# ipo7 – Importin-7 in Xenopus tropicalis [B5DE96]

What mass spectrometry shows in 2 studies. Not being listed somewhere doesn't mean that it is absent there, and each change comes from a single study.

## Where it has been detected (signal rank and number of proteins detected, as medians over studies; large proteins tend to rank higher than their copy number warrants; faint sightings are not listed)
embryo [no. 310 of 1900 (1 study)]
back skin [no. 1100 of 2100 (1 study)]
toe tip with claw [no. 1100 of 2100 (1 study)]
toe tip [no. 1400 of 2300 (1 study)]